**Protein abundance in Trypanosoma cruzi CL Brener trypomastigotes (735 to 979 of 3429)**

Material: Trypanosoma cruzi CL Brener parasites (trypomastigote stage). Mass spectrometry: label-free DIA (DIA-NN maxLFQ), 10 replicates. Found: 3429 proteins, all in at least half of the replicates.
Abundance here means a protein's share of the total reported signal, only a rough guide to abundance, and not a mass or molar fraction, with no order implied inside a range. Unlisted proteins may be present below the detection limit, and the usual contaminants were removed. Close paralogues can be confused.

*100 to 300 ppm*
- Fatty acid elongase 1 (ELO1)
- Fatty acid elongase 2 (ELO2)
- Trans-sialidase, putative (Tc00.1047053420293.20)
- Uncharacterized protein (Tc00.1047053427789.20)
- Ubiquitin, putative (Tc00.1047053447255.4)
- Uncharacterized protein (Tc00.1047053458015.4)
- RNA-binding protein 42 (RNA-binding motif protein 42) (Tc00.1047053485683.10)
- Acid phosphatase, putative (Tc00.1047053503431.60)
- Uncharacterized protein (Tc00.1047053503449.14)
- 60S acidic ribosomal protein P2, putative (Tc00.1047053503505.10)
- mannose-1-phosphate guanylyltransferase (Tc00.1047053503589.10)
- Uncharacterized protein (Tc00.1047053503653.20)
- 6-phosphogluconolactonase (Tc00.1047053503713.30)
- NADH-cytochrome b5 reductase (Tc00.1047053503873.10)
- Uncharacterized protein (Tc00.1047053503887.40)
- Proteasome subunit beta (Tc00.1047053503891.100)
- MORN repeat-containing protein (Tc00.1047053503903.70)
- Glycosylphosphatidylinositol (GPI) anchor, putative (Tc00.1047053503923.50)
- Eukaryotic translation initiation factor 1A, putative (Tc00.1047053503945.10)
- Prolyl endopeptidase (Tc00.1047053503995.50)
- Flagellar radial spoke component, putative (Tc00.1047053504089.50)
- Uncharacterized protein (Tc00.1047053504103.109)
- SET domain-containing protein (Tc00.1047053504147.260)
- Uncharacterized protein (Tc00.1047053504147.70)
- Uncharacterized protein (Tc00.1047053504199.10)
- 26S proteasome regulatory non-ATPase subunit, putative (Tc00.1047053504221.20)
- RNA-binding protein, putative (Tc00.1047053504243.10)
- Acetyl-coenzyme A synthetase (Tc00.1047053504427.110)
- ATP-dependent DNA helicase (Tc00.1047053505945.10)
- Uncharacterized protein (Tc00.1047053506041.60)
- phenylalanine--tRNA ligase (Tc00.1047053506127.30)
- Lectin, putative (Tc00.1047053506177.20)
- Kinesin-like protein (Tc00.1047053506211.114)
- Leucine-rich repeat protein, putative (Tc00.1047053506229.40)
- Calcium motive p-type ATPase, putative (Tc00.1047053506241.70)
- Prolyl endopeptidase (Tc00.1047053506247.230)
- Cytochrome b5 heme-binding domain-containing protein (Tc00.1047053506247.310)
- Fatty acyl CoA synthetase 2, putative (Tc00.1047053506261.10)
- D-isomer specific 2-hydroxyacid dehydrogenase-protein, putative (Tc00.1047053506263.30)
- Uncharacterized protein (Tc00.1047053506297.220)
- Protein transport protein sec31, putative (Tc00.1047053506297.290)
- Hexose transporter, putative (Tc00.1047053506355.10)
- UTP--glucose-1-phosphate uridylyltransferase (Tc00.1047053506359.60)
- Calcium-transporting ATPase (Tc00.1047053506401.170)
- Peptidyl-prolyl cis-trans isomerase (Tc00.1047053506413.80)
- Glutathione-S-transferase/glutaredoxin, putative (Tc00.1047053506443.70)
- Hypoxanthine phosphoribosyltransferase (Tc00.1047053506457.30)
- Oxidoreductase, putative (Tc00.1047053506485.80)
- N-acetylglucosamine-6-phosphate deacetylase-like protein, putative (Tc00.1047053506507.10)
- Glycylpeptide N-tetradecanoyltransferase (Tc00.1047053506525.80)
- Bromo domain-containing protein (Tc00.1047053506553.20)
- G-actin binding protein, putative (Tc00.1047053506559.300)
- Protein phosphatase 2C, putative (Tc00.1047053506559.530)
- C2 domain-containing protein (Tc00.1047053506559.550)
- Coatomer subunit beta (Tc00.1047053506563.30)
- ABC transporter, putative (Tc00.1047053506579.10)
- Uncharacterized protein (Tc00.1047053506579.110)
- Uncharacterized protein (Tc00.1047053506625.100)
- RNA-binding protein, putative (Tc00.1047053506625.70)
- Uncharacterized protein (Tc00.1047053506629.40)
- Plasma membrane ATPase (Tc00.1047053506649.20)
- fructose-bisphosphatase (Tc00.1047053506649.70)
- 40S ribosomal protein S10, putative (Tc00.1047053506679.140)
- Paraflagellar rod component, putative (Tc00.1047053506755.20)
- Multifunctional fusion protein (Tc00.1047053506795.44)
- RRM domain-containing protein (Tc00.1047053506797.120)
- Lysophospholipase, putative (Tc00.1047053506797.70)
- UDP-glucose 4-epimerase (Tc00.1047053506811.190)
- UV excision repair protein RAD23 (Tc00.1047053506833.60)
- Calmodulin, putative (Tc00.1047053506835.60)
- Uncharacterized protein (Tc00.1047053506855.100)
- Ribokinase (Tc00.1047053506925.480)
- Ribonucleoside-diphosphate reductase (Tc00.1047053506933.20)
- Malate dehydrogenase (Tc00.1047053506937.10)
- Heat shock 70 kDa protein, mitochondrial, putative (Tc00.1047053506941.280)
- Aldehyde dehydrogenase, putative (Tc00.1047053506943.4)
- Uncharacterized protein (Tc00.1047053506945.260)
- Proteasome regulatory non-ATPase subunit 5, putative (Tc00.1047053506977.90)
- U-box domain protein, putative (Tc00.1047053506989.210)
- Flagellar radial spoke protein-like, putative (Tc00.1047053506989.70)
- Arginase, putative (Tc00.1047053507031.90)
- CYTH domain-containing protein (Tc00.1047053507033.10)
- Histone H3 variant, putative (Tc00.1047053507033.20)
- FAD-binding PCMH-type domain-containing protein (Tc00.1047053507047.150)
- 50S ribosomal protein L7Ae, putative (Tc00.1047053507053.10)
- ER membrane protein complex subunit 1 (Tc00.1047053507053.180)
- Orotidine 5'-phosphate decarboxylase (Tc00.1047053507059.60)
- Translation initiation factor, putative (Tc00.1047053507063.20)
- (d)CMP kinase (Tc00.1047053507081.100)
- Coatomer subunit beta' (Tc00.1047053507105.10)
- Signal peptidase complex subunit 3 (Tc00.1047053507143.10)
- adenine phosphoribosyltransferase (Tc00.1047053507519.140)
- adenine phosphoribosyltransferase (Tc00.1047053507519.150)
- Proteasome subunit beta (Tc00.1047053507521.50)
- deoxyribose-phosphate aldolase (Tc00.1047053507559.80)
- Amino acid transporter, putative (Tc00.1047053507585.10)
- Dihydrolipoamide acetyltransferase component of pyruvate dehydrogenase complex (Tc00.1047053507601.70)
- Inositol-3-phosphate synthase (Tc00.1047053507609.60)
- Uncharacterized protein (Tc00.1047053507629.20)
- Proteasome activator complex subunit 4 C-terminal domain-containing protein (Tc00.1047053507649.20)
- Dynein intermediate chain, putative (Tc00.1047053507669.70)
- 40S ribosomal protein S24 (Tc00.1047053507681.150)
- Uncharacterized protein (Tc00.1047053507711.200)
- Uncharacterized protein (Tc00.1047053507711.250)
- Uncharacterized protein (Tc00.1047053507765.130)
- Phosphatase-like protein, putative (Tc00.1047053507837.60)
- Probable inactive acireductone dioxygenase (Tc00.1047053507873.60)
- Flagellar calcium-binding protein, putative (Tc00.1047053507891.47)
- non-specific serine/threonine protein kinase (Tc00.1047053507897.30)
- High mobility group protein, putative (Tc00.1047053507951.114)
- Activator of Hsp90 ATPase AHSA1-like N-terminal domain-containing protein (Tc00.1047053507993.150)
- Uncharacterized protein (Tc00.1047053508045.70)
- BAR domain-containing protein (Tc00.1047053508059.50)
- Dynamin, putative (Tc00.1047053508153.20)
- SAM domain-containing protein (Tc00.1047053508153.460)
- Elongation initiation factor 2 alpha subunit, putative (Tc00.1047053508153.730)
- Eukaryotic translation initiation factor 3 (eIF-3) interacting protein, putative (Tc00.1047053508169.90)
- Cystathionine beta-synthase, putative (Tc00.1047053508177.129)
- Glucosidase 2 subunit beta (Tc00.1047053508215.9)
- phosphomevalonate kinase (Tc00.1047053508277.140)
- Nucleolar RNA binding protein, putative (Tc00.1047053508277.230)
- Uncharacterized protein (Tc00.1047053508319.30)
- Glutamine dependent carbamoyl-phosphate synthase, putative (Tc00.1047053508373.10)
- Methyltransferase domain-containing protein (Tc00.1047053508389.10)
- Histone H1 (Tc00.1047053508409.180)
- Glycine cleavage system H protein (Tc00.1047053508457.30)
- RNA-binding protein 38 (Tc00.1047053508515.30)
- Eukaryotic translation initiation factor 3 subunit h (Tc00.1047053508543.100)
- Probable eukaryotic initiation factor 4A (Tc00.1047053508547.110)
- Paraflagellar rod component (Tc00.1047053508547.160)
- Uncharacterized protein (Tc00.1047053508577.60)
- Mitochondrial ATP synthase epsilon chain (Tc00.1047053508661.34)
- Carboxypeptidase (Tc00.1047053508671.20)
- CCR4-NOT transcription complex subunit 10 (Tc00.1047053508727.9)
- Adenylosuccinate synthetase 2 (Tc00.1047053508731.60)
- Fatty acid desaturase, putative (Tc00.1047053508737.70)
- Uncharacterized protein (Tc00.1047053508739.90)
- Probable 26S proteasome regulatory subunit rpn-6.2 (Tc00.1047053508741.300)
- Amino acid permease/transporter, putative (Tc00.1047053508799.120)
- Uncharacterized protein (Tc00.1047053508813.60)
- Clu domain-containing protein (Tc00.1047053508837.80)
- Uncharacterized protein (Tc00.1047053508851.50)
- MIF4G domain-containing protein (Tc00.1047053508989.90)
- Chromatin target of PRMT1 protein C-terminal domain-containing protein (Tc00.1047053509033.80)
- Pre-mRNA-processing factor 19 (Tc00.1047053509103.10)
- AMMECR1 domain-containing protein (Tc00.1047053509161.60)
- 60S acidic ribosomal protein P2 beta (H6.4), putative (Tc00.1047053509165.40)
- Fatty acid desaturase, putative (Tc00.1047053509239.10)
- Calpain-like cysteine peptidase (Tc00.1047053509243.30)
- EXPERA domain-containing protein (Tc00.1047053509253.30)
- Glucose-6-phosphate 1-dehydrogenase (Tc00.1047053509287.50)
- PITH domain-containing protein (Tc00.1047053509429.100)
- Mitogen-activated protein kinase (Tc00.1047053509553.60)
- peptide-methionine (S)-S-oxide reductase (Tc00.1047053509611.180)
- Cation-transporting ATPase, putative (Tc00.1047053509611.80)
- Uncharacterized protein (Tc00.1047053509627.40)
- Uncharacterized protein (Tc00.1047053509651.10)
- Large ribosomal subunit protein eL22 (Tc00.1047053509747.20)
- Succinate dehydogenase/fumarate reductase N-terminal domain-containing protein (Tc00.1047053509769.60)
- Paraflagellar rod component (Tc00.1047053509791.180)
- Uncharacterized protein (Tc00.1047053509793.50)
- L-2-hydroxyglutarate dehydrogenase, mitochondrial (Tc00.1047053509799.140)
- EXPERA domain-containing protein (Tc00.1047053509831.30)
- Uncharacterized protein (Tc00.1047053509895.20)
- Uncharacterized protein (Tc00.1047053509911.74)
- CSD domain-containing protein (Tc00.1047053509935.20)
- J domain-containing protein (Tc00.1047053509937.160)
- tRNA ligase phosphodiesterase domain-containing protein (Tc00.1047053509961.30)
- Importin subunit alpha (Tc00.1047053509965.110)
- Uncharacterized protein (Tc00.1047053509995.20)
- EF-hand domain-containing protein (Tc00.1047053509997.40)
- NOT2/NOT3/NOT5 C-terminal domain-containing protein (Tc00.1047053510073.70)
- Mitogen activated protein kinase, putative (Tc00.1047053510123.20)
- Flagellar radial spoke protein-like, putative (Tc00.1047053510149.120)
- EF-hand domain-containing protein (Tc00.1047053510149.60)
- Phosphatidylinositol 3-kinase 2, putative (Tc00.1047053510167.10)
- Tyrosine aminotransferase, putative (Tc00.1047053510187.20)
- Quinone oxidoreductase, putative (Tc00.1047053510265.10)
- Protein MEMO1 (Tc00.1047053510299.10)
- Mannosyltransferase (Tc00.1047053510299.50)
- 26S protease regulatory subunit, putative (Tc00.1047053510311.70)
- Quinone oxidoreductase, putative (Tc00.1047053510311.90)
- Adenylosuccinate lyase (Tc00.1047053510337.30)
- Major vault protein (Tc00.1047053510353.10)
- Pyruvate dehydrogenase E1 component subunit beta (Tc00.1047053510421.320)
- ribose-phosphate diphosphokinase (Tc00.1047053510431.250)
- propanoyl-CoA C-acyltransferase (Tc00.1047053510507.20)
- Xaa-Pro dipeptidase (Tc00.1047053510655.120)
- Galactokinase, putative (Tc00.1047053510667.120)
- NIPSNAP domain-containing protein (Tc00.1047053510717.40)
- 6-phosphogluconate dehydrogenase, decarboxylating (Tc00.1047053510737.10)
- Xaa-Pro dipeptidase (Tc00.1047053510751.4)
- Uncharacterized protein (Tc00.1047053510759.80)
- Replication Factor A 28 kDa subunit, putative (Tc00.1047053510821.50)
- Phospholipase B-like (Tc00.1047053510825.30)
- DUF866 domain-containing protein (Tc00.1047053510889.340)
- Proteasome regulatory non-ATPase subunit 2, putative (Tc00.1047053510901.150)
- Replication protein A subunit (Tc00.1047053510901.60)
- Ubiquitin carboxyl-terminal hydrolase (Tc00.1047053510945.10)
- RNA-editing substrate-binding complex 6 protein domain-containing protein (Tc00.1047053510969.40)
- V-type proton ATPase subunit G (Tc00.1047053510993.10)
- glucose-6-phosphate 1-epimerase (Tc00.1047053511003.190)
- Kinetoplast DNA-associated protein, putative (Tc00.1047053511029.20)
- Kinetoplast DNA-associated protein, putative (Tc00.1047053511039.10)
- GP-PDE domain-containing protein (Tc00.1047053511071.100)
- Uncharacterized protein (Tc00.1047053511115.30)
- EF-hand domain-containing protein (Tc00.1047053511127.20)
- Centromere/microtubule binding protein cbf5, putative (Tc00.1047053511145.70)
- Histone H2B (Tc00.1047053511153.64)
- Coatomer subunit delta (Tc00.1047053511217.140)
- Uncharacterized protein (Tc00.1047053511239.40)
- Thioredoxin-like fold domain-containing protein (Tc00.1047053511249.80)
- V-type proton ATPase subunit C (Tc00.1047053511277.240)
- NTF2 domain-containing protein (Tc00.1047053511277.490)
- Peptidyl-prolyl cis-trans isomerase (Tc00.1047053511277.580)
- Protein transport protein sec13, putative (Tc00.1047053511283.20)
- Protein kinase, putative (Tc00.1047053511289.14)
- Kinesin, putative (Tc00.1047053511293.60)
- Target of rapamycin complex subunit LST8 (Tc00.1047053511295.30)
- peptidylprolyl isomerase (Tc00.1047053511301.70)
- Phosphoribulokinase/uridine kinase domain-containing protein (Tc00.1047053511303.150)
- NAA35-like TPR repeats domain-containing protein (Tc00.1047053511311.80)
- Proteasome regulatory non-ATPase subunit, putative (Tc00.1047053511365.70)
- Chaperone DnaJ protein, putative (Tc00.1047053511367.138)
- Dihydrolipoamide acetyltransferase, putative (Tc00.1047053511367.70)
- Golgi/lysosome glycoprotein, putative (Tc00.1047053511391.180)
- Transmembrane protein (Tc00.1047053511421.50)
- Uncharacterized protein (Tc00.1047053511469.20)
- Small nuclear ribonucleoprotein E (Tc00.1047053511499.59)
- Succinate dehydrogenase cytochrome B subunit (Tc00.1047053511523.14)
- phosphoenolpyruvate mutase (Tc00.1047053511589.140)
- aspartate carbamoyltransferase (Tc00.1047053511643.30)
- Sm protein G (Tc00.1047053511725.174)
- phenylalanine--tRNA ligase (Tc00.1047053511727.140)
- RRM domain-containing protein (Tc00.1047053511727.160)
- Uncharacterized protein (Tc00.1047053511727.50)
- UDP-GlcNAc:polypeptide N-acetylglucosaminyltransferase (Tc00.1047053511759.30)
- Phosphoribulokinase/uridine kinase domain-containing protein (Tc00.1047053511761.60)
- Uncharacterized protein (Tc00.1047053511807.280)
- DUF1663 domain-containing protein (Tc00.1047053511809.90)
- Cysteine peptidase inhibitor, putative (Tc00.1047053511907.200)
- Thioredoxin-like fold domain-containing protein (Tc00.1047053511909.60)
- phosphoglucomutase (alpha-D-glucose-1,6-bisphosphate-dependent) (Tc00.1047053511911.130)
- aspartate carbamoyltransferase (Tc00.1047053511923.110)
- Succinate dehydrogenase subunit (Tc00.1047053511923.130)